## Iqsec1 IQ motif and SEC7 domain-containing protein 1 in Rattus norvegicus

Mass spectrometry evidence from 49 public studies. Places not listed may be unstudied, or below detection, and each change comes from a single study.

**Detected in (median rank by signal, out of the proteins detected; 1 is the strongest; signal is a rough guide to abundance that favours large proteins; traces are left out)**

lateral septum  no. 400 of 3800 (1 study)
hippocampus  no. 500 of 4400 (9 studies, middle half 420 to 750)
frontal cortex  no. 640 of 5800 (2 studies, 550 to 740)
neocortex  no. 540 of 3300 (1 study)
cerebellum molecular layer  no. 700 of 5100 (1 study)
medial prefrontal cortex  no. 780 of 4500 (1 study)
medial amygdala  no. 790 of 4500 (1 study)
cerebellar white matter  no. 840 of 4900 (1 study)
nucleus accumbens  no. 1000 of 5900 (2 studies, 690 to 1300)
brain  no. 920 of 3300 (5 studies, 740 to 1100)
blood  no. 830 of 1400 (1 study)
trigeminal ganglion  no. 1600 of 4800 (1 study)
cerebral cortex  no. 1500 of 3900 (1 study)
spinal cord  no. 2200 of 6200 (3 studies, 1000 to 2500)
NR8383 cells  no. 2300 of 6000 (1 study)
neurointermediate lobe of pituitary  no. 2700 of 7400 (2 studies, 2300 to 3000)
cortical neurons  no. 2100 of 4700 (1 study)
heart  no. 2600 of 6700 (1 study)
liver  no. 1900 of 3500 (3 studies, 1800 to 3400)
RCS cells  no. 2200 of 3400 (1 study)
cardiomyocytes  no. 2900 of 5500 (1 study)
primitive heart tube  no. 3400 of 7100 (1 study)
kidney  no. 3900 of 7600 (2 studies, 3900 to 4000)
glomerulus  no. 4000 of 6200 (1 study)
kidney tubules  no. 4000 of 5900 (1 study)
bone marrow mesenchymal stromal cells  no. 4500 of 7300 (1 study)
heart primordium  no. 5000 of 7200 (1 study)

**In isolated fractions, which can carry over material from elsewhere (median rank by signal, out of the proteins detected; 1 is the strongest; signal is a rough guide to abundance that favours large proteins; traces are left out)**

frontal cortex, synaptosomes  no. 360 of 6700 (1 study)
prefrontal cortex, synaptosomes  no. 250 of 1800 (1 study)
cultured neurons, membranes  no. 360 of 2300 (1 study)
hippocampus, synaptoneurosomes  no. 600 of 3800 (1 study)
hippocampus, synaptosomes  no. 560 of 2100 (1 study)
striatum, membranes  no. 690 of 2400 (1 study)
brain, synaptic vesicles  no. 860 of 3200 (1 study)

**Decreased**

membrane-enriched fraction of rat L6 myoblast cell line differentiated into myotubes | 7-day myotubes vs undifferentiated myoblasts | 1.5-fold (n=3)

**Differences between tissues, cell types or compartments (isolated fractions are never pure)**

Rattus norvegicus brain | synaptic vesicle fraction vs synaptosome fraction | 2.5-fold lower (n=3)
Rattus norvegicus | brain vs liver | quantified only in brain (n=3)

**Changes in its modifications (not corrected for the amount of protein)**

S107 phosphorylation (A0A0G2JUG7): differentiated rat L6 myotubes | thapsigargin vs untreated | 4.2-fold higher (n=4)
S107 phosphorylation (A0A0G2JUG7): differentiated rat L6 myotubes | TPA vs untreated | 3.1-fold higher (n=3)
S107 phosphorylation (A0A0G2JUG7): differentiated rat L6 myotubes | hyperosmotic stress vs untreated | 3-fold higher (n=3)
S180 phosphorylation (A0A0G2JUG7): differentiated rat L6 myotubes | DNP vs untreated | 2.7-fold lower (n=4)
S180 phosphorylation (A0A0G2JUG7): differentiated rat L6 myotubes | aripiprazole vs untreated | 1.8-fold lower (n=4)
S416 phosphorylation (A0A0G2JUG7): kidney of Wistar rats | tacrolimus vs DMSO/PEG vehicle | 1.8-fold lower (n=5)